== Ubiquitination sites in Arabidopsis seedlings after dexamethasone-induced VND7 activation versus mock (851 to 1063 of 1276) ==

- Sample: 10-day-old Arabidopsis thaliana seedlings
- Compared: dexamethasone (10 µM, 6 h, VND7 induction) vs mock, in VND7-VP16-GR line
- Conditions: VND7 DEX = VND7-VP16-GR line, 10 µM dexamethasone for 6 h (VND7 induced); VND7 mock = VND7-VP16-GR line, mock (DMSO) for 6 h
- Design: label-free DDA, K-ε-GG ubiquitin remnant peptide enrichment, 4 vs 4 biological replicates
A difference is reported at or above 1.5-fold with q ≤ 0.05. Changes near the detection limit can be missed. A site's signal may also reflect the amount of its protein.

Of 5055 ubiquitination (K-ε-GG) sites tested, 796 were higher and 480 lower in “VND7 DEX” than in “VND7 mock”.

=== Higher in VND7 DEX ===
- AKR2B K166 (Ankyrin repeat domain-containing protein 2B) [Q29Q26]	2.3×, 4/4 agree
- At2g02160 K555 (Zinc finger CCCH domain-containing protein 17) [Q9ZUM0]	2.3×, 4/4 agree
- FTIP4 K277 (FT-interacting protein 4) [Q9C8H3]	2.3×, 4/4 agree
- RZPF34 K138 (E3 ubiquitin-protein ligase RZFP34) [Q9FFB6]	2.3×, 2/2 agree
- PVA22 K322 (Vesicle-associated protein 2-2) [B9DHD7]	2.3×, 4/4 agree
- RABA4B K202 (Ras-related protein RABA4b) [Q9SMQ6]	2.3×, 4/4 agree
- At1g72500 K634 (LOCATED IN: plasma membrane) [AT1G72500]	2.3×, 3/3 agree
- At5g58300 K317 (Probable inactive receptor kinase At5g58300) [Q9LVM0]	2.3×, 4/4 agree
- CESA5 K464 (Cellulose synthase A catalytic subunit 5 [UDP-forming]) [Q8L778]	2.3×, 4/4 agree
- RACK1B K281 (Small ribosomal subunit protein RACK1y) [Q9C4Z6]	2.3×, 3/3 agree
- PIP2-6 K3 (Probable aquaporin PIP2-6) [Q9ZV07]	2.3×, 4/4 agree
- AKR2A K187 (Ankyrin repeat domain-containing protein 2A) [Q9SAR5]	2.3×, 4/4 agree
- At4g31480 K751 (Coatomer subunit beta-1) [Q9SV21]	2.2×, 2/2 agree
- At5g42570 K135 (B-cell receptor-associated 31-like) [AT5G42570]	2.2×, 3/3 agree
- PIP1-5 K14 (Probable aquaporin PIP1-5) [Q8LAA6]	2.2×, 4/4 agree
- RPN11 K153 (26S proteasome non-ATPase regulatory subunit 14 homolog) [Q9LT08]	2.2×, 3/3 agree
- OPT3 K9 (Oligopeptide transporter 3) [O23482]	2.2×, 4/4 agree
- MAP65-1 K95 (65-kDa microtubule-associated protein 1) [Q9FLP0]	2.2×, 4/4 agree
- At5g54540 K134 (Uncharacterized protein) [AT5G54540]	2.2×, 4/4 agree
- URGT4 K11 (UDP-rhamnose/UDP-galactose transporter 4) [Q8RWW7]	2.2×, 4/4 agree
- PEX19-1 K103 (Peroxisome biogenesis protein 19-1) [Q9SRQ3]	2.2×, 4/4 agree
- PUX5 K279 (Plant UBX domain-containing protein 5) [Q7Y175]	2.2×, 4/4 agree
- SPDSYN1 K66 (Spermidine synthase 1) [Q9ZUB3]	2.2×, 2/2 agree
- CBF5 K388 (H/ACA ribonucleoprotein complex subunit 4) [Q9LD90]	2.2×, 2/2 agree
- ADF6 K52 (Actin-depolymerizing factor 6) [Q9ZSK2]	2.2×, 4/4 agree
- RTNLB3 K14 (Reticulon-like protein B3) [Q9SH59]	2.2×, 4/4 agree
- At1g60010 K63 (unknown protein) [AT1G60010]	2.2×, 4/4 agree
- PUX7 K326 (Plant UBX domain-containing protein 7) [Q94JZ8]	2.2×, 4/4 agree
- PVA22 K212 (Vesicle-associated protein 2-2) [B9DHD7]	2.2×, 3/3 agree
- At3g01570 K144 (Oleosin 5) [Q9SS98]	2.2×, 4/4 agree
- UXS3 K7 (UDP-glucuronic acid decarboxylase 3) [Q9FIE8]	2.2×, 4/4 agree
- At1g27350 K31 (Ribosome associated membrane protein RAMP4) [AT1G27350]	2.2×, 4/4 agree
- At4g33110 K163 (S-adenosyl-L-methionine-dependent methyltransferases superfamily protein) [AT4G33110]	2.2×, 4/4 agree
- AT3G24100.1 K49 (Uncharacterised protein family SERF)	2.2×, 4/4 agree
- RAD23B K54 (Ubiquitin receptor RAD23b) [Q84L33]	2.2×, 4/4 agree
- PBF1 K214 (Proteasome subunit beta type-1) [P42742]	2.1×, 4/4 agree
- UBL5 K29 (Ubiquitin-like protein 5) [Q9FGZ9]	2.1×, 4/4 agree
- At5g58300 K338 (Probable inactive receptor kinase At5g58300) [Q9LVM0]	2.1×, 3/3 agree
- TPC1 K349 (Two pore calcium channel protein 1) [Q94KI8]	2.1×, 4/4 agree
- At5g08160 K66 (serine/threonine protein kinase 3) [AT5G08160]	2.1×, 4/4 agree
- DBP K6 (Remorin) [O80837]	2.1×, 4/4 agree
- REC2 K1554 (Protein REDUCED CHLOROPLAST COVERAGE 2) [F4JKH6]	2.1×, 4/4 agree
- RABE1C K62 (Ras-related protein RABE1c) [P28186]	2.1×, 4/4 agree
- OTU2 K208 (OVARIAN TUMOR DOMAIN-containing deubiquitinating enzyme 2) [Q9LPT6]	2.1×, 4/4 agree
- UGD2 K301 (UDP-glucose 6-dehydrogenase 2) [Q9LIA8]	2.1×, 3/3 agree
- PAT22 K95 (Probable protein S-acyltransferase 22) [Q9C533]	2.1×, 4/4 agree
- URGT1 K329 (UDP-rhamnose/UDP-galactose transporter 1) [Q9SRE4]	2.1×, 4/4 agree
- At4g24275 K6 (Identified as a screen for stress-responsive genes.) [AT4G24275]	2.1×, 4/4 agree
- BPA1 K224 (Binding partner of ACD11 1) [Q9LFD5]	2.1×, 3/3 agree
- At1g50140 K565 (P-loop containing nucleoside triphosphate hydrolases superfamily protein) [AT1G50140]	2.1×, 4/4 agree
- At4g11000 K178 (Ankyrin repeat family protein) [AT4G11000]	2.1×, 4/4 agree
- At1g65720 K177 (unknown protein) [AT1G65720]	2.1×, 4/4 agree
- CYP89A2 K225 (Cytochrome P450 89A2) [Q42602]	2.1×, 4/4 agree
- DEK4 K155 (DEK domain-containing chromatin-associated protein 4) [F4K4Y5]	2.1×, 2/2 agree
- At5g51180 K272 (alpha/beta-Hydrolases superfamily protein) [AT5G51180]	2.1×, 4/4 agree
- NET1D K1636 (Protein NETWORKED 1D) [F4HZB5]	2.1×, 4/4 agree
- RAN3 K74 (GTP-binding nuclear protein Ran-3) [Q8H156]	2.1×, 4/4 agree
- At3g05150 K458 (Sugar transporter ERD6-like 8) [Q0WQ63]	2.1×, 3/3 agree
- At4g29950 K371 (Ypt/Rab-GAP domain of gyp1p superfamily protein) [AT4G29950]	2.1×, 3/3 agree
- SEC10a K219 (Exocyst complex component SEC10a) [X5JA13]	2.1×, 4/4 agree
- TMN2 K424 (Transmembrane 9 superfamily member 2) [Q940S0]	2.1×, 3/3 agree
- UGD2 K146 (UDP-glucose 6-dehydrogenase 2) [Q9LIA8]	2.1×, 4/4 agree
- DDI1 K353 (Protein DNA-DAMAGE INDUCIBLE 1) [Q1EBV4]	2.1×, 4/4 agree
- ARAC8 K100 (Rac-like GTP-binding protein ARAC8) [Q9SU67]	2.1×, 4/4 agree
- PP2C38 K187 (Probable protein phosphatase 2C 38) [Q9LHJ9]	2×, 2/2 agree
- UPL2 K3465 (E3 ubiquitin-protein ligase UPL2) [Q8H0T4]	2×, 4/4 agree
- PVA22 K289 (Vesicle-associated protein 2-2) [B9DHD7]	2×, 4/4 agree
- ACS7 K86 (1-aminocyclopropane-1-carboxylate synthase 7) [Q9STR4]	2×, 4/4 agree
- PPA1 K6 (Soluble inorganic pyrophosphatase 1) [Q93V56]	2×, 4/4 agree
- At1g01540 K95 (Probable serine/threonine-protein kinase At1g01540) [Q3EDL4]	2×, 4/4 agree
- At4g31480 K713 (Coatomer subunit beta-1) [Q9SV21]	2×, 4/4 agree
- At1g14910 K175 (Putative clathrin assembly protein At1g14910) [P94017]	2×, 4/4 agree
- At1g16860 K323 (Uncharacterized membrane protein At1g16860) [Q9FZ45]	2×, 4/4 agree
- NAC030 K260 (NAC domain-containing protein 30) [Q9C8W9]	2×, 4/4 agree
- SQS1 K350 (Squalene synthase 1) [P53799]	2×, 4/4 agree
- CIPK14 K295 (CBL-interacting serine/threonine-protein kinase 14) [Q9LZW4]	2×, 4/4 agree
- RPN3A K478 (26S proteasome non-ATPase regulatory subunit 3 homolog A) [Q9LNU4]	2×, 2/2 agree
- RPS27AC K113 (Ubiquitin-ribosomal protein eS31x fusion protein) [P59233]	2×, 4/4 agree
- UBC34 K4 (Ubiquitin-conjugating enzyme E2 34) [Q9SHI7]	2×, 4/4 agree
- RPS9B K122 (Small ribosomal subunit protein uS4z) [Q9LXG1]	2×, 3/3 agree
- ACT K334 (Agmatine coumaroyltransferase) [Q9FNP9]	2×, 4/4 agree
- TOL2 K326 (TOM1-like protein 2) [Q9LNC6]	2×, 3/3 agree
- PTPMT1 K66 (Phosphatidylglycerophosphate phosphatase PTPMT1) [Q9ZQP1]	2×, 4/4 agree
- AXS1 K78 (UDP-D-apiose/UDP-D-xylose synthase 1) [Q9ZUY6]	2×, 4/4 agree
- PAD1 K29 (Proteasome subunit alpha type-7-A) [P30186]	2×, 4/4 agree
- ACLB-1 K608 (ATP-citrate synthase beta chain protein 1) [Q9C522]	2×, 4/4 agree
- At3g44190 K210 (FAD/NAD(P)-binding oxidoreductase family protein) [AT3G44190]	2×, 2/2 agree
- REC2 K1562 (Protein REDUCED CHLOROPLAST COVERAGE 2) [F4JKH6]	2×, 4/4 agree
- AKR2A K121 (Ankyrin repeat domain-containing protein 2A) [Q9SAR5]	2×, 4/4 agree
- At1g61350 K425 (ARM repeat superfamily protein) [AT1G61350]	2×, 4/4 agree
- BAM1 K785 (Leucine-rich repeat receptor-like serine/threonine-protein kinase BAM1) [O49545]	2×, 4/4 agree

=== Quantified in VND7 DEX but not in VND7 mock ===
- KIN7F K627 (Kinesin-like protein KIN-7F) [F4JUI9]	4/4 replicates
- PER64 K79 (Peroxidase 64) [Q43872]	4/4 replicates
- SRF6 K376 (Protein STRUBBELIG-RECEPTOR FAMILY 6) [Q9C8M9]	4/4 replicates
- At5g10050 K241 (NAD(P)-binding Rossmann-fold superfamily protein) [AT5G10050]	4/4 replicates
- CYP51G1 K147 (Sterol 14-demethylase) [Q9SAA9]	4/4 replicates
- RFI2 K23 (E3 ubiquitin-protein ligase RFI2) [O82239]	4/4 replicates
- ALY3 K14 (THO complex subunit 4C) [Q94EH8]	4/4 replicates
- At3g06035 K50 (Uncharacterized GPI-anchored protein At3g06035) [Q84MC0]	4/4 replicates
- LCBK1 K450 (Sphingoid long-chain bases kinase 1) [Q9LRB0]	4/4 replicates
- COBL4 K251 (COBRA-like protein 4) [Q9LFW3]	4/4 replicates
- At1g67950 K217 (RNA-binding (RRM/RBD/RNP motifs) family protein) [AT1G67950]	4/4 replicates
- ARPC4 K150 (Actin-related protein 2/3 complex subunit 4) [F4JUL9]	4/4 replicates
- At1g09890 K187 (Rhamnogalacturonate lyase family protein) [AT1G09890]	4/4 replicates
- ESK1 K114 (Xylan O-acetyltransferase 1) [Q9LY46]	4/4 replicates
- At4g13370 K11 (Plant protein of unknown function (DUF936)) [AT4G13370]	4/4 replicates
- XBAT31 K407 (Putative E3 ubiquitin-protein ligase XBAT31) [Q94B55]	4/4 replicates
- ORP1C K154 (Oxysterol-binding protein-related protein 1C) [Q8L751]	4/4 replicates
- At2g27310 K279 (F-box protein At2g27310) [Q9XIN8]	4/4 replicates
- HIPP07 K118 (Heavy metal-associated isoprenylated plant protein 7) [Q9C5D3]	4/4 replicates
- KIN14M K593 (Kinesin-like protein KIN-14M) [P46864]	4/4 replicates
- FDH K499 (3-ketoacyl-CoA synthase 10) [Q570B4]	4/4 replicates
- NIP1 K179 (NEP1-interacting protein 1) [Q8GT75]	4/4 replicates
- At5g39380 K428 (Plant calmodulin-binding protein-related) [AT5G39380]	4/4 replicates
- ACLB-1 K505 (ATP-citrate synthase beta chain protein 1) [Q9C522]	4/4 replicates
- At4g32130 K111 (ER membrane protein complex subunit 7 homolog) [Q8VY97]	4/4 replicates
- FKBP53 K223 (Peptidyl-prolyl cis-trans isomerase FKBP53) [Q93ZG9]	4/4 replicates
- At2g27740 K146 (Family of unknown function (DUF662)) [AT2G27740]	4/4 replicates
- At5g13810 K213 (Glutaredoxin family protein) [AT5G13810]	4/4 replicates
- At5g12950 K79 (Putative glycosyl hydrolase of unknown function (DUF1680)) [AT5G12950]	4/4 replicates
- At3g51325 K6 (RING/U-box superfamily protein) [AT3G51325]	4/4 replicates
- NPGR1 K95 (Protein NPGR1) [Q9CB03]	4/4 replicates

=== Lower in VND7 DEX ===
- AHA1 K470 (ATPase 1, plasma membrane-type) [P20649]	1.8×, 4/4 agree
- RNR1 K582 (Ribonucleoside-diphosphate reductase large subunit) [Q9SJ20]	1.8×, 3/3 agree
- HR4 K36 (RPW8-like protein 4) [Q9SCS6]	1.8×, 4/4 agree
- AT5G16550.1 K218 (unknown protein)	1.8×, 4/4 agree
- HPD K441 (4-hydroxyphenylpyruvate dioxygenase) [P93836]	1.8×, 3/3 agree
- At3g48200 K799 (unknown protein) [AT3G48200]	1.8×, 4/4 agree
- BCA2 K151 (Beta carbonic anhydrase 2, chloroplastic) [P42737]	1.8×, 4/4 agree
- AT2G18740.2 K64 (Small nuclear ribonucleoprotein family protein)	1.8×, 4/4 agree
- At1g51060 K120 (Probable histone H2A.1) [Q9C681]	1.8×, 2/2 agree
- PAT24 K24 (Protein S-acyltransferase 24) [Q52T38]	1.8×, 4/4 agree
- FBA8 K285 (Fructose-bisphosphate aldolase 8, cytosolic) [Q9LF98]	1.8×, 4/4 agree
- SBP1 K375 (Selenium-binding protein 1) [O23264]	1.8×, 3/3 agree
- ACO2 K118 (1-aminocyclopropane-1-carboxylate oxidase 2) [Q41931]	1.8×, 3/3 agree
- BCAT4 K21 (Methionine aminotransferase BCAT4) [Q9LE06]	1.8×, 4/4 agree
- UBA1 K771 (Ubiquitin-activating enzyme E1 1) [P93028]	1.8×, 4/4 agree
- PPC2 K937 (Phosphoenolpyruvate carboxylase 2) [Q5GM68]	1.8×, 2/2 agree
- ACO3 K168 (Aconitate hydratase 3, mitochondrial) [Q9SIB9]	1.8×, 4/4 agree
- At5g28840 K291 (GDP-mannose 3,5-epimerase) [Q93VR3]	1.8×, 3/3 agree
- FKBP62 K34 (Peptidyl-prolyl cis-trans isomerase FKBP62) [Q38931]	1.8×, 4/4 agree
- PYL8 K84 (Abscisic acid receptor PYL8) [Q9FGM1]	1.8×, 4/4 agree
- At1g56220 K60 (Dormancy-associated protein homolog 3) [Q8LD26]	1.8×, 3/3 agree
- ACBP4 K551 (Acyl-CoA-binding domain-containing protein 4) [Q9MA55]	1.8×, 4/4 agree
- CURT1B K162 (Protein CURVATURE THYLAKOID 1B, chloroplastic) [Q8LCA1]	1.8×, 4/4 agree
- RACK1A K273 (Small ribosomal subunit protein RACK1z) [O24456]	1.8×, 4/4 agree
- ASN2 K251 (Asparagine synthetase [glutamine-hydrolyzing] 2) [Q9LV77]	1.8×, 4/4 agree
- At2g21250 K35 (NAD(P)-linked oxidoreductase superfamily protein) [AT2G21250]	1.8×, 4/4 agree
- BCA2 K105 (Beta carbonic anhydrase 2, chloroplastic) [P42737]	1.8×, 4/4 agree
- PDX13 K165 (Pyridoxal 5'-phosphate synthase subunit PDX1.3) [Q8L940]	1.8×, 3/3 agree
- GRIP K132 (Protein GRIP) [Q8S2T0]	1.8×, 2/2 agree
- PGM2 K195 (Probable 2,3-bisphosphoglycerate-independent phosphoglycerate mutase 2) [Q9M9K1]	1.7×, 4/4 agree
- FEI2 K356 (LRR receptor-like serine/threonine-protein kinase FEI 2) [C0LGL9]	1.7×, 3/3 agree
- ACT2 K193 (Actin-2) [Q96292]	1.7×, 4/4 agree
- GSDA K155 (Guanosine deaminase) [Q94BU8]	1.7×, 4/4 agree
- OMT1 K172 (Flavone 3'-O-methyltransferase 1) [Q9FK25]	1.7×, 4/4 agree
- CICDH K384 (Cytosolic isocitrate dehydrogenase [NADP]) [Q9SRZ6]	1.7×, 4/4 agree
- BCA1 K310 (Beta carbonic anhydrase 1, chloroplastic) [P27140]	1.7×, 3/3 agree
- ABCA8 K306 (ABC transporter A family member 8) [Q8LPK0]	1.7×, 4/4 agree
- ASNAP2 K69 (Alpha-soluble NSF attachment protein 2) [Q9SPE6]	1.7×, 4/4 agree
- BCAT4 K215 (Methionine aminotransferase BCAT4) [Q9LE06]	1.7×, 3/3 agree
- AT5G43960.1 K262 (Nuclear transport factor 2 (NTF2) family protein with RNA binding (RRM-RBD-RNP motifs) domain)	1.7×, 4/4 agree
- At5g57330 K252 (Galactose mutarotase-like superfamily protein) [AT5G57330]	1.7×, 4/4 agree
- FBA8 K38 (Fructose-bisphosphate aldolase 8, cytosolic) [Q9LF98]	1.7×, 4/4 agree
- RFC3 K24 (Replication factor C subunit 3) [Q8VXX4]	1.7×, 4/4 agree
- MCM3 K270 (DNA replication licensing factor MCM3) [Q9FL33]	1.7×, 4/4 agree
- NIK3 K530 (Protein NSP-INTERACTING KINASE 3) [Q93ZS4]	1.7×, 4/4 agree
- BCA4 K54 (Beta carbonic anhydrase 4) [Q94CE4]	1.7×, 4/4 agree
- MDAR4 K438 (Monodehydroascorbate reductase 4, peroxisomal) [Q9LK94]	1.7×, 4/4 agree
- GSTT1 K54 (Glutathione S-transferase T1) [Q9ZRT5]	1.7×, 4/4 agree
- PPC1 K930 (Phosphoenolpyruvate carboxylase 1) [Q9MAH0]	1.7×, 4/4 agree
- STP4 K512 (Sugar transport protein 4) [Q39228]	1.7×, 4/4 agree
- P23-1 K29 (Co-chaperone protein p23-1) [Q8L7U4]	1.7×, 4/4 agree
- GRF9 K76 (14-3-3-like protein GF14 mu) [Q96299]	1.7×, 4/4 agree
- STP1 K13 (Sugar transport protein 1) [P23586]	1.7×, 4/4 agree
- NAI2 K202 (TSA1-like protein) [Q9LSB4]	1.7×, 4/4 agree
- CCOAOMT1 K10 (Caffeoyl-CoA O-methyltransferase 1) [O49499]	1.7×, 4/4 agree
- RACK1A K266 (Small ribosomal subunit protein RACK1z) [O24456]	1.7×, 4/4 agree
- MS1 K47 (5-methyltetrahydropteroyltriglutamate--homocysteine methyltransferase 1) [O50008]	1.7×, 4/4 agree
- BCA4 K61 (Beta carbonic anhydrase 4) [Q94CE4]	1.7×, 4/4 agree
- LACS2 K73 (Long chain acyl-CoA synthetase 2) [Q9XIA9]	1.7×, 3/3 agree
- PBP1 K4 (PYK10-binding protein 1) [O04314]	1.7×, 3/3 agree
- At5g66900 K54 (Probable disease resistance protein At5g66900) [Q9FKZ1]	1.7×, 3/3 agree
- TMK3 K681 (Receptor-like kinase TMK3) [Q9SIT1]	1.7×, 3/3 agree
- RPT5A K54 (26S proteasome regulatory subunit 6A homolog A) [Q9SEI2]	1.7×, 4/4 agree
- OMT1 K338 (Flavone 3'-O-methyltransferase 1) [Q9FK25]	1.7×, 4/4 agree
- GSTL3 K73 (Glutathione S-transferase L3) [Q9LZ06]	1.7×, 3/3 agree
- CCOAOMT1 K233 (Caffeoyl-CoA O-methyltransferase 1) [O49499]	1.7×, 4/4 agree
- SFR2 K188 (Galactolipid galactosyltransferase SFR2, chloroplastic) [Q93Y07]	1.7×, 4/4 agree
- SR1IP1 K148 (BTB/POZ domain-containing protein SR1IP1) [Q66GP0]	1.7×, 4/4 agree
- NRS/ER K247 (Bifunctional dTDP-4-dehydrorhamnose 3,5-epimerase/dTDP-4-dehydrorhamnose reductase) [Q9LQ04]	1.7×, 4/4 agree
- CICDH K68 (Cytosolic isocitrate dehydrogenase [NADP]) [Q9SRZ6]	1.7×, 4/4 agree
- FER K672 (Receptor-like protein kinase FERONIA) [Q9SCZ4]	1.7×, 4/4 agree
- ABCB1 K491 (ABC transporter B family member 1) [Q9ZR72]	1.7×, 4/4 agree
- NPF8.1 K281 (Protein NRT1/ PTR FAMILY 8.1) [Q9M390]	1.7×, 4/4 agree
- RPS29A K48 (Small ribosomal subunit protein uS14z/uS14y/uS14x) [Q680P8]	1.7×, 4/4 agree
- SYT1 K138 (Synaptotagmin-1) [Q9SKR2]	1.6×, 4/4 agree
- rbcL K146 (Ribulose bisphosphate carboxylase large chain) [O03042]	1.6×, 3/3 agree
- RPS20A K35 (Small ribosomal subunit protein uS10z/uS10x) [P49200]	1.6×, 4/4 agree
- CCT4 K11 (T-complex protein 1 subunit delta) [Q9LV21]	1.6×, 4/4 agree
- SOT17 K251 (Cytosolic sulfotransferase 17) [Q9FZ80]	1.6×, 4/4 agree
- OASA1 K167 (Cysteine synthase 1) [P47998]	1.6×, 4/4 agree
- CCT6A K64 (T-complex protein 1 subunit zeta 1) [Q9M888]	1.6×, 4/4 agree
- 4CL1 K139 (4-coumarate--CoA ligase 1) [Q42524]	1.6×, 3/3 agree
- SMT2 K270 (24-methylenesterol C-methyltransferase 2) [Q39227]	1.6×, 4/4 agree
- RABE1D K175 (Ras-related protein RABE1d) [Q9LZD4]	1.6×, 4/4 agree
- ACR3 K93 (ACT domain-containing protein ACR3) [O49285]	1.6×, 3/3 agree
- At4g15790 K53 (unknown protein) [AT4G15790]	1.6×, 3/3 agree
- At1g68220 K200 (Protein of unknown function (DUF1218)) [AT1G68220]	1.6×, 4/4 agree
- SYNC1 K118 (Asparagine--tRNA ligase, cytoplasmic 1) [Q9SW96]	1.6×, 3/3 agree
- MP3 K35 (Probable steroid-binding protein 3) [Q9SK39]	1.6×, 4/4 agree
- CYP83B1 K283 (Cytochrome P450 83B1) [O65782]	1.6×, 4/4 agree
- HS1 K5 (Stress-response A/B barrel domain-containing protein HS1) [Q9LUV2]	1.6×, 4/4 agree